**Whole-cell proteome of Pseudomonas aeruginosa PaII.17 grown in monoculture (1 to 261 of 522)**

Pseudomonas aeruginosa is an opportunistic pathogen that often chronically infects the airways of people with cystic fibrosis, sometimes alongside Achromobacter xylosoxidans. This sample is the cellular proteome of the clinical isolate PaII.17 grown on its own. It serves as the single-species reference for studying how A. xylosoxidans affects P. aeruginosa virulence.

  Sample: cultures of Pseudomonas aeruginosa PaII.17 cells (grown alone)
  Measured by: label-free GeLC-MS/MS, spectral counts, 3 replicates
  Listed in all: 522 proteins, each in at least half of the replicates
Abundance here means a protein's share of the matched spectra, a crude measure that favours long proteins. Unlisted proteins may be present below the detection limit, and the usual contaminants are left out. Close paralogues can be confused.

| Gene or accession | Name | Amount (ppm) |
| --- | --- | --- |
| WP_247073226.1 | elongation factor Tu, partial | 59000 |
| arcA | Arginine deiminase | 26000 |
| oprF | Outer membrane porin F | 26000 |
| rpsA | Small ribosomal subunit protein bS1 | 22000 |
| rpoB | DNA-directed RNA polymerase subunit beta | 20000 |
| WP_080911815.1 | ATP-dependent chaperone ClpB | 20000 |
| aceE | Pyruvate dehydrogenase E1 component | 18000 |
| icd | Isocitrate dehydrogenase [NADP] | 17000 |
| rplY | Large ribosomal subunit protein bL25 | 16000 |
| WP_043103599.1 | pilin | 15000 |
| sucD | Succinate--CoA ligase [ADP-forming] subunit alpha | 14000 |
| htpG | Chaperone protein HtpG | 13000 |
| pal | Peptidoglycan-associated lipoprotein | 11000 |
| WP_247073058.1 | 2-oxoglutarate dehydrogenase complex dihydrolipoyllysine-residue succinyltransferase | 9500 |
| WP_029610792.1 | FAD-binding protein | 9100 |
| accC | Biotin carboxylase | 8700 |
| etfB | Electron transfer flavoprotein subunit beta | 8600 |
| carB | Carbamoyl phosphate synthase large chain | 8200 |
| WP_031756342.1 | ribonucleoside-diphosphate reductase subunit alpha | 8100 |
| infB | Translation initiation factor IF-2 | 7700 |
| rho | Transcription termination factor Rho | 7300 |
| katA | Catalase A | 7200 |
| ppsA | Phosphoenolpyruvate synthase | 7100 |
| dnaN | Beta sliding clamp | 6600 |
| arcC | Carbamate kinase | 6600 |
| lysS | Lysine--tRNA ligase | 6500 |
| aspC | Aspartate aminotransferase | 6500 |
| glnA | Glutamine synthetase | 6500 |
| gltA | Citrate synthase | 6300 |
| ahpC | Alkyl hydroperoxide reductase C | 6200 |
| acnA | Aconitate hydratase A | 6100 |
| argS | Arginine--tRNA ligase | 5900 |
| WP_062842580.1 | fatty acid oxidation complex subunit alpha FadB | 5700 |
| fabG | 3-oxoacyl-[acyl-carrier-protein] reductase FabG | 5600 |
| fba | Fructose-bisphosphate aldolase | 5400 |
| WP_031755825.1 | isocitrate lyase | 5300 |
| pckA | Phosphoenolpyruvate carboxykinase (ATP) | 5300 |
| aotJ | L-arginine-binding protein | 5200 |
| WP_033940985.1 | leucyl aminopeptidase | 5200 |
| WP_247073030.1 | transketolase | 5100 |
| WP_023107685.1 | phosphoglycerate kinase | 5100 |
| WP_023108029.1 | elongation factor G | 5000 |
| WP_031636331.1 | ribonuclease E | 4900 |
| PA1342 | L-glutamate/L-aspartate-binding protein | 4700 |
| hemN | Oxygen-independent coproporphyrinogen III oxidase | 4600 |
| rpsP | Small ribosomal subunit protein bS16 | 4400 |
| WP_080911444.1 | phosphoribosylformylglycinamidine synthase | 4400 |
| WP_080911461.1 | methionine--tRNA ligase | 4400 |
| glyS | Glycine--tRNA ligase beta subunit | 4300 |
| WP_034021263.1 | isoleucine--tRNA ligase | 4200 |
| WP_121327465.1 | threonine--tRNA ligase | 4100 |
| gatA | Glutamyl-tRNA(Gln) amidotransferase subunit A | 4000 |
| rpoD | RNA polymerase sigma factor RpoD | 4000 |
| bfrB | Bacterioferritin BfrB | 3900 |
| WP_247072894.1 | phenylalanine--tRNA ligase subunit beta | 3900 |
| WP_247072839.1 | type I-F CRISPR-associated protein Csy3 | 3900 |
| aspA | Aspartate ammonia-lyase | 3800 |
| ftsA | Cell division protein FtsA | 3800 |
| dapA | 4-hydroxy-tetrahydrodipicolinate synthase | 3700 |
| fpr | Ferredoxin--NADP reductase | 3600 |
| hldD | ADP-L-glycero-D-manno-heptose-6-epimerase | 3600 |
| WP_015502812.1 | nitroreductase family protein | 3600 |
| pheS | Phenylalanine--tRNA ligase alpha subunit | 3600 |
| ribH | 6,7-dimethyl-8-ribityllumazine synthase | 3500 |
| braC | Leucine-, isoleucine-, valine-, threonine-, and alanine-binding protein | 3400 |
| spuC | Putrescine--pyruvate aminotransferase | 3400 |
| WP_080911496.1 | motility hub landmark protein FimV | 3400 |
| hisD | Histidinol dehydrogenase | 3400 |
| fabY | Beta-ketoacyl-[acyl-carrier-protein] synthase FabY | 3300 |
| sodB | Superoxide dismutase [Fe] | 3300 |
| nuoF | NADH-quinone oxidoreductase subunit F | 3300 |
| rpmG | Large ribosomal subunit protein bL33 | 3200 |
| azu | Azurin | 3200 |
| WP_277609042.1 | AAA family ATPase | 3200 |
| WP_070742965.1 | malate dehydrogenase (quinone) | 3200 |
| gltX | Glutamate--tRNA ligase | 3200 |
| accA | Acetyl-coenzyme A carboxylase carboxyl transferase subunit alpha | 3200 |
| gyrB | DNA gyrase subunit B | 3100 |
| WP_031756977.1 | cytochrome-c peroxidase CcpA | 3100 |
| oprM | Outer membrane protein OprM | 3100 |
| WP_057380910.1 | FAD-binding and (Fe-S)-binding domain-containing protein | 3100 |
| dadA1 | D-amino acid dehydrogenase 1 | 3100 |
| WP_080911861.1 | phosphoribosylamine--glycine ligase | 3100 |
| lysC | Aspartokinase | 3000 |
| purF | Amidophosphoribosyltransferase | 2900 |
| WP_034003365.1 | YajG family lipoprotein | 2900 |
| WP_031638974.1 | aminopeptidase N | 2900 |
| pilJ | Protein PilJ | 2900 |
| WP_023110521.1 | Tex family protein | 2900 |
| WP_080911455.1 | zinc-binding alcohol dehydrogenase family protein | 2900 |
| pilT | Type IV pilus retractation ATPase PilT | 2800 |
| pdxH | Pyridoxine/pyridoxamine 5'-phosphate oxidase | 2800 |
| ilvE | Branched-chain-amino-acid aminotransferase | 2800 |
| pilG | Protein PilG | 2700 |
| edd | Phosphogluconate dehydratase | 2700 |
| WP_043173446.1 | penicillin-binding protein activator | 2700 |
| WP_247072907.1 | transaldolase | 2600 |
| WP_031671280.1 | LPS-assembly protein LptD | 2500 |
| pilN | Type IV pilus inner membrane component PilN | 2500 |
| trxA | Thioredoxin | 2400 |
| glpD | Glycerol-3-phosphate dehydrogenase | 2400 |
| pilU | Type IV pilus ATPase PilU | 2400 |
| ansB | Glutaminase-asparaginase | 2400 |
| WP_247072876.1 | NADH-quinone oxidoreductase subunit C/D | 2400 |
| carA | Carbamoyl phosphate synthase small chain | 2300 |
| PA14_57130 | Nucleotide-binding protein PA14_57130 | 2300 |
| argH | Argininosuccinate lyase | 2300 |
| WP_034021261.1 | type 4a pilus biogenesis protein PilY1 | 2300 |
| WP_034015156.1 | 3-deoxy-7-phosphoheptulonate synthase | 2200 |
| WP_080911832.1 | redox-regulated ATPase YchF | 2200 |
| argC | N-acetyl-gamma-glutamyl-phosphate reductase | 2200 |
| WP_043173443.1 | tryptophan--tRNA ligase | 2200 |
| WP_247072963.1 | bifunctional glutamate N-acetyltransferase/amino-acid acetyltransferase ArgJ | 2200 |
| WP_080911336.1 | chemotaxis signal transduction system protein ChpA | 2200 |
| suhB | Nus factor SuhB | 2200 |
| fur | Ferric uptake regulation protein | 2100 |
| secD | Protein translocase subunit SecD | 2100 |
| WP_176605861.1 | cysteine--tRNA ligase | 2100 |
| WP_080911767.1 | phosphoribosylformylglycinamidine cyclo-ligase | 2100 |
| topA | DNA topoisomerase 1 | 2100 |
| parC | DNA topoisomerase 4 subunit A | 2100 |
| bamB | Outer membrane protein assembly factor BamB | 2100 |
| glmU | Bifunctional protein GlmU | 2100 |
| fleQ | Transcriptional regulator FleQ | 2100 |
| ssb | Single-stranded DNA-binding protein | 2000 |
| asd | Aspartate-semialdehyde dehydrogenase | 2000 |
| galU | UTP--glucose-1-phosphate uridylyltransferase | 2000 |
| WP_057380294.1 | DEAD/DEAH box helicase | 2000 |
| WP_031755691.1 | beta-N-acetylhexosaminidase | 2000 |
| WP_009878054.1 | methyl-accepting chemotaxis protein PctA | 1900 |
| lptH | Lipopolysaccharide export system protein LptH | 1900 |
| pyrC | Dihydroorotase | 1900 |
| mutS | DNA mismatch repair protein MutS | 1900 |
| bamD | Outer membrane protein assembly factor BamD | 1900 |
| WP_058132591.1 | methyl-accepting chemotaxis protein PctB, partial | 1900 |
| cc4 | Cytochrome c4 | 1800 |
| WP_019485978.1 | NAD(P)H-dependent anabolic L-arginine dehydrogenase DauB | 1800 |
| WP_023130602.1 | glutamine--fructose-6-phosphate transaminase (isomerizing) | 1800 |
| oprI | Major outer membrane lipoprotein | 1800 |
| WP_175607086.1 | glycine--tRNA ligase subunit alpha | 1800 |
| WP_080911875.1 | 3-dehydroquinate synthase | 1800 |
| argF | Ornithine carbamoyltransferase, anabolic | 1800 |
| aer | Methyl-accepting chemotaxis protein Aer | 1800 |
| WP_080911825.1 | M48 family metallopeptidase | 1800 |
| hldE | Bifunctional protein HldE | 1800 |
| WP_152934616.1 | homoserine dehydrogenase | 1700 |
| WP_247073074.1 | RNA polymerase-associated protein RapA | 1700 |
| WP_196797930.1 | 2-isopropylmalate synthase | 1700 |
| pagL | Lipid A deacylase PagL | 1700 |
| WP_023131585.1 | metalloprotease PmbA | 1700 |
| WP_247072916.1 | phosphoenolpyruvate--protein phosphotransferase | 1700 |
| WP_080911812.1 | carboxylating nicotinate-nucleotide diphosphorylase | 1700 |
| WP_023090996.1 | DNA polymerase I | 1700 |
| pilP | Type IV pilus inner membrane component PilP | 1600 |
| WP_080911892.1 | heme biosynthesis protein HemY | 1600 |
| selD | Selenide, water dikinase | 1600 |
| def | Peptide deformylase | 1600 |
| WP_034022558.1 | peptide-methionine (S)-S-oxide reductase MsrA | 1600 |
| WP_080911598.1 | aminomethyl-transferring glycine dehydrogenase | 1600 |
| WP_247073034.1 | dihydroorotase | 1600 |
| WP_247072851.1 | sensor domain-containing phosphodiesterase | 1600 |
| WP_247073040.1 | bifunctional methylenetetrahydrofolate dehydrogenase/methenyltetrahydrofolate cyclohydrolase FolD | 1600 |
| WP_023090486.1 | serine protease inhibitor ecotin | 1600 |
| greA | Transcription elongation factor GreA | 1600 |
| WP_044060844.1 | PhoH family protein | 1600 |
| WP_235574969.1 | metalloprotease TldD | 1600 |
| accB | Biotin carboxyl carrier protein of acetyl-CoA carboxylase | 1600 |
| fimL | Scaffold protein FimL | 1600 |
| WP_080911485.1 | bifunctional prephenate dehydrogenase/3-phosphoshikimate 1-carboxyvinyltransferase | 1600 |
| phoP | Two-component response regulator PhoP | 1600 |
| PA5475 | Acetyltransferase PA5475 | 1500 |
| WP_003162917.1 | type I-F CRISPR-associated protein Csy1 | 1500 |
| WP_077563768.1 | DEAD/DEAH box helicase | 1500 |
| WP_079382961.1 | DGQHR domain-containing protein | 1500 |
| ppa | Inorganic pyrophosphatase | 1500 |
| spuE | Spermidine-binding periplasmic protein SpuE | 1500 |
| lepB | Signal peptidase I | 1500 |
| cysM | Cysteine synthase B | 1500 |
| WP_023126885.1 | polyamine ABC transporter substrate-binding protein | 1500 |
| aguA | Agmatine deiminase | 1400 |
| mexA | Multidrug resistance protein MexA | 1400 |
| WP_080911838.1 | Mks condensin complex protein MksF | 1400 |
| dnaE | DNA polymerase III subunit alpha | 1400 |
| WP_031755692.1 | Na(+)-translocating NADH-quinone reductase subunit A | 1400 |
| fleN | Antiactivator FleN | 1400 |
| WP_124125246.1 | acetate--CoA ligase | 1300 |
| pilO | Type IV pilus inner membrane component PilO | 1300 |
| WP_033941029.1 | SDR family oxidoreductase | 1300 |
| WP_023100134.1 | thiazole synthase | 1300 |
| WP_080911876.1 | type 4a pilus secretin PilQ | 1300 |
| WP_080911852.1 | formate dehydrogenase-N subunit alpha | 1300 |
| WP_080911699.1 | chemotaxis protein CheA | 1300 |
| tpx | Thiol peroxidase | 1300 |
| purK | N5-carboxyaminoimidazole ribonucleotide synthase | 1300 |
| WP_080911357.1 | N-acetylmuramate/N-acetylglucosamine kinase | 1300 |
| WP_080911698.1 | chemotaxis response regulator protein-glutamate methylesterase | 1300 |
| WP_034052294.1 | UDP-4-amino-4,6-dideoxy-N-acetyl-beta-L-altrosamine transaminase | 1300 |
| WP_155931368.1 | cyclic-di-GMP receptor FimW | 1200 |
| ubiG | Ubiquinone biosynthesis O-methyltransferase | 1200 |
| WP_281439532.1 | uroporphyrinogen-III C-methyltransferase | 1200 |
| leuB | 3-isopropylmalate dehydrogenase | 1200 |
| WP_281439698.1 | OmpA family protein | 1200 |
| pheA | Bifunctional chorismate mutase/prephenate dehydratase | 1200 |
| WP_247072897.1 | FAD-binding oxidoreductase | 1200 |
| WP_247073033.1 | twitching motility response regulator PilH | 1200 |
| WP_080911431.1 | two-component system sensor histidine kinase NarX | 1200 |
| dctP | C4-dicarboxylate-binding periplasmic protein DctP | 1200 |
| WP_033963192.1 | ABC transporter substrate-binding protein | 1200 |
| WP_058152673.1 | bifunctional O-acetylhomoserine aminocarboxypropyltransferase/cysteine synthase | 1100 |
| WP_014603573.1 | undecaprenyldiphospho-muramoylpentapeptide beta-N-acetylglucosaminyltransferase | 1100 |
| apeB | Probable M18 family aminopeptidase 2 | 1100 |
| WP_023125402.1 | NADH:flavin oxidoreductase/NADH oxidase | 1100 |
| WP_034027826.1 | NAD(P)H-quinone oxidoreductase | 1100 |
| thrB | Homoserine kinase | 1100 |
| WP_152934773.1 | indole-3-glycerol phosphate synthase TrpC | 1100 |
| WP_034002710.1 | uroporphyrinogen decarboxylase | 1100 |
| hscA | Chaperone protein HscA homolog | 1100 |
| bkdA2 | 2-oxoisovalerate dehydrogenase subunit beta | 1100 |
| WP_057385756.1 | PLP-dependent aminotransferase family protein | 1100 |
| WP_012613485.1 | cystine ABC transporter substrate-binding protein | 1100 |
| ddlB | D-alanine--D-alanine ligase B | 1100 |
| WP_080911504.1 | 3-deoxy-manno-octulosonate cytidylyltransferase | 1000 |
| WP_247073050.1 | type III secretion system translocon subunit PopD | 1000 |
| WP_080911416.1 | 1-deoxy-D-xylulose-5-phosphate synthase | 1000 |
| WP_003162918.1 | type I-F CRISPR-associated protein Csy2 | 1000 |
| secG | Protein-export membrane protein SecG | 1000 |
| WP_033942339.1 | inactive transglutaminase family protein | 1000 |
| WP_247072809.1 | type VI secretion system contractile sheath large subunit | 1000 |
| WP_033983684.1 | pitrilysin family protein | 990 |
| WP_247072969.1 | methylisocitrate lyase | 980 |
| speA | Biosynthetic arginine decarboxylase | 980 |
| WP_034025733.1 | 3-isopropylmalate dehydratase large subunit | 980 |
| cspA | Major cold shock protein CspA | 980 |
| WP_202414005.1 | pyridoxine 5'-phosphate synthase | 980 |
| algR | Positive alginate biosynthesis regulatory protein | 980 |
| WP_023126229.1 | NAD(P)H-dependent glycerol-3-phosphate dehydrogenase | 950 |
| WP_031642934.1 | 30S ribosomal protein S12 methylthiotransferase RimO | 950 |
| WP_071535771.1 | DUF6392 family protein | 950 |
| WP_043089493.1 | MaoC family dehydratase | 950 |
| PA3004 | S-methyl-5'-thioinosine phosphorylase | 950 |
| gshA | Glutamate--cysteine ligase | 950 |
| WP_071535155.1 | VWA domain-containing protein | 950 |
| WP_079389919.1 | two-component system response regulator BfiR | 950 |
| rlmB | 23S rRNA (guanosine-2'-O-)-methyltransferase RlmB | 920 |
| rsmH | Ribosomal RNA small subunit methyltransferase H | 920 |
| WP_034021259.1 | type 4a pilus minor pilin PilW | 920 |
| WP_033938007.1 | adenosylmethionine--8-amino-7-oxononanoate transaminase | 880 |
| WP_080911874.1 | AAA family ATPase | 880 |
| mliC | Membrane-bound lysozyme inhibitor of C-type lysozyme | 880 |
| WP_080911298.1 | methionyl-tRNA formyltransferase | 850 |
| coaE | Dephospho-CoA kinase | 850 |
| WP_080911334.1 | glutathione synthase | 850 |
| aotP | Arginine/ornithine transport ATP-binding protein AotP | 820 |
| WP_247072976.1 | HIT domain-containing protein | 810 |
| WP_198429447.1 | tyrosine--tRNA ligase | 810 |
| WP_080911778.1 | Fe/S-dependent 2-methylisocitrate dehydratase AcnD | 810 |
| WP_247072958.1 | ATP-binding protein | 810 |
| cheZ | Protein phosphatase CheZ | 810 |
| WP_003095737.1 | FAD-dependent oxidoreductase | 810 |
| mmsA | Methylmalonate-semialdehyde dehydrogenase [acylating] | 810 |
| WP_058131494.1 | signal recognition particle-docking protein FtsY | 810 |

Translation elongation factor Tu leads the list, followed by arginine deiminase of the arginine deiminase pathway, which P. aeruginosa uses to make ATP from arginine when oxygen is limited; carbamate kinase from the same pathway is also detected. The major outer membrane porin OprF, type IV pilin and several TCA-cycle enzymes (isocitrate dehydrogenase, succinyl-CoA ligase, citrate synthase, aconitase) are also among the more abundant proteins.